== Sus scrofa PLA2G7 – Platelet-activating factor acetylhydrolase ==

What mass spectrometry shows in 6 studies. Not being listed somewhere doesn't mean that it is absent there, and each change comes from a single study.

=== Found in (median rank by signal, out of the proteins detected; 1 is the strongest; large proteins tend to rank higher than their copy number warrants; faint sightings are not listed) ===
  blood plasma	#230 of 1000 (1 study)
  granulosa cells	#910 of 3100 (1 study)
  left ventricle	#1600 of 5000 (1 study)
  right ventricle	#1900 of 5000 (1 study)
  heart left ventricle	#1900 of 3500 (1 study)
  left atrium	#2300 of 5200 (1 study)
  right atrium	#2700 of 5200 (1 study)
  longissimus dorsi muscle	#3200 of 5100 (1 study)

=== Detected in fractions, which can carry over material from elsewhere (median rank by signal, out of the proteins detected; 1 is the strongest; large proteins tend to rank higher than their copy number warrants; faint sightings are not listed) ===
  blood plasma, depleted of abundant proteins	#210 of 1100 (1 study)

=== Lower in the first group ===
  blood plasma of female Yorkshire pigs depleted of abundant proteins, 36 h into the experiment | abdominal sepsis with early APRV vs sham laparotomy | 1.6x (n=4)